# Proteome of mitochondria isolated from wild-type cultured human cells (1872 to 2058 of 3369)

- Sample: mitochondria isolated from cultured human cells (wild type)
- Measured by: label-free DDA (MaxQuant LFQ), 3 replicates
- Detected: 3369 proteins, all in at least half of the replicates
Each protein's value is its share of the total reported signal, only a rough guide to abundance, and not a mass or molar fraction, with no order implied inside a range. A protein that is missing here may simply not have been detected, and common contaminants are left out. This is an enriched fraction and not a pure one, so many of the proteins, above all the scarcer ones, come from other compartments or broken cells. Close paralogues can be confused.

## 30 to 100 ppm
- Lysophosphatidylserine lipase ABHD12 (ABHD12) [Q8N2K0]: annotated in: endoplasmic reticulum
- Abl interactor 2 (ABI2) [Q9NYB9]: annotated in: cytoplasm and nucleus
- Acyl-CoA dehydrogenase family member 11 (ACAD11) [Q709F0]: annotated in: peroxisome and mitochondrion
- Long-chain specific acyl-CoA dehydrogenase, mitochondrial (ACADL) [P28330]: annotated in: mitochondrion
- Afadin (AFDN) [P55196]: annotated in: cell junction and adherens junction
- 1-acyl-sn-glycerol-3-phosphate acyltransferase alpha (AGPAT1) [Q99943]: annotated in: endoplasmic reticulum
- 1-acyl-sn-glycerol-3-phosphate acyltransferase epsilon (AGPAT5) [Q9NUQ2]: annotated in: endoplasmic reticulum and nucleus
- Nucleic acid dioxygenase ALKBH1 (ALKBH1) [Q13686]: annotated in: nucleus and mitochondrion
- AP-1 complex subunit beta-1 (AP1B1) [Q10567]: annotated in: Golgi and cytoplasmic vesicle
- AP-2 complex subunit sigma (AP2S1) [P53680]: annotated in: cell membrane and membrane
- AP-3 complex subunit mu-1 (AP3M1) [Q9Y2T2]: annotated in: Golgi and cytoplasmic vesicle membrane
- ADP-ribosylation factor-like protein 1 (ARL1) [P40616]: annotated in: Golgi and membrane
- ATP synthase mitochondrial F1 complex assembly factor 2 (ATPAF2) [Q8N5M1]: annotated in: mitochondrion
- Beta-1,4-glucuronyltransferase 1 (B4GAT1) [O43505]: annotated in: Golgi
- BRI3-binding protein (BRI3BP) [Q8WY22]: annotated in: mitochondrion
- Mitotic checkpoint protein BUB3 (BUB3) [O43684]: annotated in: nucleus and chromosome
- Carbonic anhydrase 5B, mitochondrial (CA5B) [Q9Y2D0]: annotated in: mitochondrion
- Caldesmon (CALD1) [Q05682]: annotated in: cytoplasm and cytoskeleton
- Caveolin-1 (CAV1) [Q03135]: annotated in: Golgi and cell membrane
- CD109 antigen (CD109) [Q6YHK3]: annotated in: cell membrane
- Serine/threonine-protein kinase MRCK alpha (CDC42BPA) [Q5VT25]: annotated in: cytoplasm and cell projection
- Cell surface hyaluronidase CEMIP2 (CEMIP2) [Q9UHN6]: annotated in: cell membrane
- Choline/ethanolaminephosphotransferase 1 (CEPT1) [Q9Y6K0]: annotated in: endoplasmic reticulum and nucleus
- Charged multivesicular body protein 6 (CHMP6) [Q96FZ7]: annotated in: endomembrane system and endosome membrane
- CDGSH iron-sulfur domain-containing protein 3, mitochondrial (CISD3) [P0C7P0]: annotated in: mitochondrion
- Chloride channel CLIC-like protein 1 (CLCC1) [Q96S66]: annotated in: endoplasmic reticulum
- Cx9C motif-containing protein 4 (CMC4) [P56277]: annotated in: mitochondrion
- CCR4-NOT transcription complex subunit 9 (CNOT9) [Q92600]: annotated in: nucleus and cytoplasm
- Protein canopy homolog 4 (CNPY4) [Q8N129]: annotated in: secreted
- Collagen alpha-1(XIV) chain (COL14A1) [Q05707]: annotated in: secreted and extracellular space
- Collagen alpha-1(IV) chain (COL4A1) [P02462]: annotated in: secreted and extracellular space
- Collagen alpha-1(VI) chain (COL6A1) [P12109]: annotated in: secreted and extracellular space
- Heme A synthase COX15 (COX15) [Q7KZN9]: annotated in: mitochondrion
- CTP synthase 1 (CTPS1) [P17812]: annotated in: cytoplasm and cytosol
- Dynactin subunit 1 (DCTN1) [Q14203]: annotated in: cytoplasm and cytoskeleton
- DNA damage-binding protein 1 (DDB1) [Q16531]: annotated in: cytoplasm and nucleus
- Probable ATP-dependent RNA helicase DDX10 (DDX10) [Q13206]: annotated in: cytoplasm and nucleus
- Nucleolar RNA helicase 2 (DDX21) [Q9NR30]: annotated in: nucleus and nucleolus
- Disco-interacting protein 2 homolog B (DIP2B) [Q9P265]: annotated in: cell projection and dendrite
- Dolichol-phosphate mannosyltransferase subunit 3 (DPM3) [Q9P2X0]: annotated in: endoplasmic reticulum
- Protein C-mannosyl-transferase DPY19L3 (DPY19L3) [Q6ZPD9]: annotated in: endoplasmic reticulum
- Endothelin-converting enzyme 1 (ECE1) [P42892]: annotated in: cell membrane
- Ephrin-B1 (EFNB1) [P98172]: annotated in: cell membrane and membrane raft
- 116 kDa U5 small nuclear ribonucleoprotein component (EFTUD2) [Q15029]: annotated in: nucleus
- Eukaryotic translation initiation factor 3 subunit G (EIF3G) [O75821]: annotated in: cytoplasm and nucleus
- Eukaryotic translation initiation factor 3 subunit K (EIF3K) [Q9UBQ5]: annotated in: nucleus and cytoplasm
- Eukaryotic translation initiation factor 3 subunit L (EIF3L) [Q9Y262]: annotated in: cytoplasm
- Elongin-C (ELOC) [Q15369]: annotated in: nucleus
- Embigin (EMB) [Q6PCB8]: annotated in: cell membrane and synapse
- Receptor tyrosine-protein kinase erbB-2 (ERBB2) [P04626]: annotated in: cell membrane and cell projection
- Exocyst complex component 6B (EXOC6B) [Q9Y2D4]
- Protein FAM210A (FAM210A) [Q96ND0]: annotated in: membrane and mitochondrion
- Protein FAM234A (FAM234A) [Q9H0X4]: annotated in: membrane
- FERM, ARHGEF and pleckstrin domain-containing protein 2 (FARP2) [O94887]
- FAST kinase domain-containing protein 3, mitochondrial (FASTKD3) [Q14CZ7]: annotated in: mitochondrion
- Farnesyl pyrophosphate synthase (FDPS) [P14324]: annotated in: cytoplasm
- FERM domain-containing protein 8 (FRMD8) [Q9BZ67]: annotated in: cytoplasm and cytosol
- RNA-binding protein FXR1 (FXR1) [P51114]: annotated in: cytoplasm and cytoplasmic ribonucleoprotein granule
- Ras GTPase-activating protein-binding protein 2 (G3BP2) [Q9UN86]: annotated in: cytoplasm and stress granule
- Glucose-6-phosphate 1-dehydrogenase (G6PD) [P11413]: annotated in: cytoplasm and cytosol
- N-acetylgalactosaminyltransferase 7 (GALNT7) [Q86SF2]: annotated in: Golgi
- Glycerophosphodiester phosphodiesterase 1 (GDE1) [Q9NZC3]: annotated in: cell membrane and cytoplasmic vesicle membrane
- Glutamine--fructose-6-phosphate aminotransferase [isomerizing] 1 (GFPT1) [Q06210]
- Guanine nucleotide-binding protein G(I)/G(S)/G(O) subunit gamma-5 (GNG5) [P63218]: annotated in: cell membrane
- Guanine nucleotide-binding protein-like 3 (GNL3) [Q9BVP2]: annotated in: nucleus and nucleolus
- Golgi integral membrane protein 4 (GOLIM4) [O00461]: annotated in: Golgi and endosome membrane
- Vesicle transport protein GOT1B (GOLT1B) [Q9Y3E0]: annotated in: Golgi
- Glycerol-3-phosphate dehydrogenase 1-like protein (GPD1L) [Q8N335]: annotated in: cytoplasm
- Protein Aster-A (GRAMD1A) [Q96CP6]: annotated in: endoplasmic reticulum and cell membrane
- Eukaryotic peptide chain release factor GTP-binding subunit ERF3A (GSPT1) [P15170]
- 5'-deoxynucleotidase HDDC2 (HDDC2) [Q7Z4H3]
- Iron-sulfur cluster co-chaperone protein HscB (HSCB) [Q8IWL3]: annotated in: cytoplasm and mitochondrion
- 3-keto-steroid reductase/17-beta-hydroxysteroid dehydrogenase 7 (HSD17B7) [P56937]: annotated in: endoplasmic reticulum
- Insulin-degrading enzyme (IDE) [P14735]: annotated in: cytoplasm and cytosol
- Scaffold protein ILK (ILK) [Q13418]: annotated in: cell junction and focal adhesion
- Isochorismatase domain-containing protein 1 (ISOC1) [Q96CN7]
- KH domain-containing, RNA-binding, signal transduction-associated protein 1 (KHDRBS1) [Q07666]: annotated in: nucleus and cytoplasm
- Kinase D-interacting substrate of 220 kDa (KIDINS220) [Q9ULH0]: annotated in: membrane and late endosome
- Kinesin-like protein KIF14 (KIF14) [Q15058]: annotated in: nucleus and cytoplasm
- Importin subunit alpha-7 (KPNA6) [O60684]
- Lysosome-associated membrane glycoprotein 2 (LAMP2) [P13473]: annotated in: lysosome and endosome membrane
- Lysosomal-associated transmembrane protein 4A (LAPTM4A) [Q15012]: annotated in: endomembrane system
- LEM domain-containing protein 2 (LEMD2) [Q8NC56]: annotated in: nucleus and cytoplasm
- Mitochondrial assembly of ribosomal large subunit protein 1 (MALSU1) [Q96EH3]: annotated in: mitochondrion
- Microtubule-associated protein 1 light chain 3 beta (MAP1LC3B/MAP1LC3B2) [Q9GZQ8]: annotated in: cytoplasmic vesicle and autophagosome membrane
- Myristoylated alanine-rich C-kinase substrate (MARCKS) [P29966]: annotated in: cell membrane and cytoplasm
- Malignant T-cell-amplified sequence 1 (MCTS1) [Q9ULC4]: annotated in: cytoplasm
- Calcium uniporter regulatory subunit MCUb, mitochondrial (MCUB) [Q9NWR8]: annotated in: mitochondrion
- Methionine aminopeptidase 2 (METAP2) [P50579]: annotated in: cytoplasm
- Alpha-1,6-mannosyl-glycoprotein 2-beta-N-acetylglucosaminyltransferase (MGAT2) [Q10469]: annotated in: Golgi
- 55 kDa erythrocyte membrane protein (MPP1) [Q00013]: annotated in: cell membrane and cell projection
- Myelin protein zero-like protein 1 (MPZL1) [O95297]: annotated in: membrane
- rRNA methyltransferase 2, mitochondrial (MRM2) [Q9UI43]: annotated in: mitochondrion
- Mitochondrial amidoxime reducing component 2 (MTARC2) [Q969Z3]: annotated in: mitochondrion and peroxisome
- 5-taurinomethyluridine-[tRNA] synthase subunit MTO1, mitochondrial (MTO1) [Q9Y2Z2]: annotated in: mitochondrion
- Serine/threonine-protein kinase mTOR (MTOR) [P42345]: annotated in: lysosome and endoplasmic reticulum
- Myosin-14 (MYH14) [Q7Z406]
- N-alpha-acetyltransferase 25, NatB auxiliary subunit (NAA25) [Q14CX7]: annotated in: cytoplasm
- Alpha-N-acetylgalactosaminidase (NAGA) [P17050]: annotated in: lysosome
- Probable N-acetyltransferase 14 (NAT14) [Q8WUY8]: annotated in: membrane
- Arginine-hydroxylase NDUFAF5, mitochondrial (NDUFAF5) [Q5TEU4]: annotated in: mitochondrion
- Nuclear pore complex protein Nup133 (NUP133) [Q8WUM0]: annotated in: nucleus and nuclear pore complex
- Nucleoporin NUP188 (NUP188) [Q5SRE5]: annotated in: nucleus and nuclear pore complex
- Protein odr-4 homolog (ODR4) [Q5SWX8]: annotated in: membrane
- Optic atrophy 3 protein (OPA3) [Q9H6K4]: annotated in: mitochondrion
- Oxysterol-binding protein-related protein 11 (OSBPL11) [Q9BXB4]: annotated in: late endosome membrane and Golgi
- Esterase OVCA2 (OVCA2) [Q8WZ82]
- Oxidoreductase NAD-binding domain-containing protein 1 (OXNAD1) [Q96HP4]
- Protein kinase C and casein kinase substrate in neurons protein 3 (PACSIN3) [Q9UKS6]: annotated in: cytoplasm and cell membrane
- Probable proline--tRNA ligase, mitochondrial (PARS2) [Q7L3T8]: annotated in: mitochondrion
- Protein disulfide-isomerase A5 (PDIA5) [Q14554]: annotated in: endoplasmic reticulum
- Phosphatidylethanolamine-binding protein 1 (PEBP1) [P30086]: annotated in: cytoplasm
- Peroxisomal ATPase PEX6 (PEX6) [Q13608]: annotated in: cytoplasm and cytosol
- ATP-dependent 6-phosphofructokinase, liver type (PFKL) [P17858]: annotated in: cytoplasm
- CDP-diacylglycerol--glycerol-3-phosphate 3-phosphatidyltransferase, mitochondrial (PGS1) [Q32NB8]: annotated in: mitochondrion
- Protein phosphatase 1 regulatory subunit 12A (PPP1R12A) [O14974]: annotated in: cytoplasm and cytoskeleton
- Serine/threonine-protein phosphatase 2A 56 kDa regulatory subunit delta isoform (PPP2R5D) [Q14738]: annotated in: cytoplasm and nucleus
- cAMP-dependent protein kinase catalytic subunit alpha (PRKACA) [P17612]: annotated in: cytoplasm and cell membrane
- Pre-mRNA-processing-splicing factor 8 (PRPF8) [Q6P2Q9]: annotated in: nucleus
- Ribose-phosphate pyrophosphokinase 1 (PRPS1) [P60891]
- Proteasome subunit alpha type-4 (PSMA4) [P25789]: annotated in: cytoplasm and nucleus
- Proteasome subunit alpha type-6 (PSMA6) [P60900]: annotated in: cytoplasm and nucleus
- Proteasome subunit beta type-1 (PSMB1) [P20618]: annotated in: cytoplasm and nucleus
- Proteasome subunit beta type-3 (PSMB3) [P49720]: annotated in: cytoplasm and nucleus
- Prothymosin alpha (PTMA) [P06454]: annotated in: nucleus
- Phosphatidylglycerophosphatase and protein-tyrosine phosphatase 1 (PTPMT1) [Q8WUK0]: annotated in: mitochondrion
- Receptor-type tyrosine-protein phosphatase F (PTPRF) [P10586]: annotated in: membrane
- Receptor-type tyrosine-protein phosphatase kappa (PTPRK) [Q15262]: annotated in: cell junction and adherens junction
- Partner of Y14 and mago (PYM1) [Q9BRP8]: annotated in: cytoplasm and nucleus
- Ras-related protein Rab-24 (RAB24) [Q969Q5]: annotated in: cytoplasm and cytosol
- Ras-related protein Rab-8B (RAB8B) [Q92930]: annotated in: cell membrane and cytoplasmic vesicle
- Ras-related protein Rap-2b (RAP2B) [P61225]: annotated in: recycling endosome membrane
- E3 ubiquitin-protein ligase RBX1 (RBX1) [P62877]: annotated in: cytoplasm and nucleus
- Oligoribonuclease, mitochondrial (REXO2) [Q9Y3B8]: annotated in: mitochondrion and cytoplasm
- Replication factor C subunit 4 (RFC4) [P35249]: annotated in: nucleus
- Regulator of MON1-CCZ1 complex (RMC1) [Q96DM3]: annotated in: lysosome and late endosome membrane
- NAD(+) hydrolase SARM1 (SARM1) [Q6SZW1]: annotated in: cytoplasm and cell projection
- Stearoyl-CoA desaturase (SCD) [O00767]: annotated in: endoplasmic reticulum
- Succinate dehydrogenase cytochrome b560 subunit, mitochondrial (SDHC) [Q99643]: annotated in: mitochondrion
- Selenoprotein K (SELENOK) [Q9Y6D0]: annotated in: endoplasmic reticulum and cell membrane
- Septin-8 (SEPTIN8) [Q92599]: annotated in: cytoplasm and cytoskeleton
- Protein SERAC1 (SERAC1) [Q96JX3]: annotated in: mitochondrion and endoplasmic reticulum
- Splicing factor 1 (SF1) [Q15637]: annotated in: nucleus
- Splicing factor 3A subunit 3 (SF3A3) [Q12874]: annotated in: nucleus
- Endophilin-B2 (SH3GLB2) [Q9NR46]: annotated in: cytoplasm
- Leucine-rich repeat protein SHOC-2 (SHOC2) [Q9UQ13]: annotated in: cytoplasm and nucleus
- Sigma non-opioid intracellular receptor 1 (SIGMAR1) [Q99720]: annotated in: nucleus and cytoplasmic vesicle
- Solute carrier family 25 member 33 (SLC25A33) [Q9BSK2]: annotated in: mitochondrion
- Neutral amino acid transporter 9 (SLC38A9) [Q8NBW4]: annotated in: lysosome and late endosome membrane
- STE20-like serine/threonine-protein kinase (SLK) [Q9H2G2]: annotated in: cytoplasm
- Sarcolemmal membrane-associated protein (SLMAP) [Q14BN4]: annotated in: cell membrane and sarcolemma
- Acid sphingomyelinase-like phosphodiesterase 3b (SMPDL3B) [Q92485]: annotated in: secreted and cell membrane
- Small nuclear ribonucleoprotein Sm D2 (SNRPD2) [P62316]: annotated in: cytoplasm and cytosol
- Sorting nexin-5 (SNX5) [Q9Y5X3]: annotated in: endosome and early endosome
- Superoxide dismutase [Cu-Zn] (SOD1) [P00441]: annotated in: cytoplasm and nucleus
- SPRY domain-containing protein 4 (SPRYD4) [Q8WW59]
- Spectrin beta chain, non-erythrocytic 2 (SPTBN2) [O15020]: annotated in: cytoplasm and cytoskeleton
- Serine/threonine-protein kinase 11-interacting protein (STK11IP) [Q8N1F8]: annotated in: cytoplasm
- Serine/threonine-protein kinase 26 (STK26) [Q9P289]: annotated in: cytoplasm and Golgi
- Syntaxin-18 (STX18) [Q9P2W9]: annotated in: endoplasmic reticulum and Golgi
- Syntaxin-8 (STX8) [Q9UNK0]: annotated in: membrane
- Syntaxin-binding protein 1 (STXBP1) [P61764]: annotated in: cytoplasm and cytosol
- Small ubiquitin-related modifier 1 (SUMO1/SUMO1P1) [P63165]: annotated in: nucleus and cytoplasm
- Small VCP/p97-interacting protein (SVIP) [Q8NHG7]: annotated in: membrane and smooth endoplasmic reticulum membrane
- Tapasin (TAPBP) [O15533]: annotated in: endoplasmic reticulum
- Transmembrane 9 superfamily member 4 (TM9SF4) [Q92544]: annotated in: membrane and Golgi
- Transmembrane emp24 domain-containing protein 2 (TMED2) [Q15363]: annotated in: cytoplasmic vesicle membrane and cytoplasmic vesicle
- Transmembrane protein 59 (TMEM59) [Q9BXS4]: annotated in: late endosome membrane and lysosome
- Lamina-associated polypeptide 2, isoform alpha (TMPO) [P42166]: annotated in: nucleus and chromosome
- Transmembrane and ubiquitin-like domain-containing protein 2 (TMUB2) [Q71RG4]: annotated in: membrane
- Mitochondrial import receptor subunit TOM34 (TOMM34) [Q15785]: annotated in: cytoplasm and mitochondrion
- E3 ubiquitin/ISG15 ligase TRIM25 (TRIM25) [Q14258]: annotated in: cytoplasm and stress granule
- TRIO and F-actin-binding protein (TRIOBP) [Q9H2D6]: annotated in: nucleus and cytoplasm
- Tumor susceptibility gene 101 protein (TSG101) [Q99816]: annotated in: cytoplasm and early endosome membrane
- Ubiquitin carboxyl-terminal hydrolase isozyme L1 (UCHL1) [P09936]: annotated in: cytoplasm and endoplasmic reticulum
- Uridine 5'-monophosphate synthase (UMPS) [P11172]
- Uracil-DNA glycosylase (UNG) [P13051]: annotated in: mitochondrion and nucleus
- Regulator of nonsense transcripts 1 (UPF1) [Q92900]: annotated in: cytoplasm and p-body
- Cytochrome b-c1 complex subunit 9 (UQCR10) [Q9UDW1]: annotated in: mitochondrion
- Vesicle transport protein USE1 (USE1) [Q9NZ43]: annotated in: endoplasmic reticulum
- Vinculin (VCL) [P18206]: annotated in: cell membrane and cell junction
- Vacuolar ATPase assembly protein VMA22 (VMA22) [Q96NT0]: annotated in: endosome and lysosome
- Vacuolar protein sorting-associated protein 16 homolog (VPS16) [Q9H269]: annotated in: late endosome membrane and lysosome
- Vacuolar protein sorting-associated protein 41 homolog (VPS41) [P49754]: annotated in: endosome membrane and late endosome membrane
- Vacuolar protein sorting-associated protein 4A (VPS4A) [Q9UN37]: annotated in: late endosome membrane and midbody
- Vesicle transport through interaction with t-SNAREs homolog 1A (VTI1A) [Q96AJ9]: annotated in: cytoplasmic vesicle and Golgi
- Zinc finger protein-like 1 (ZFPL1) [O95159]: annotated in: Golgi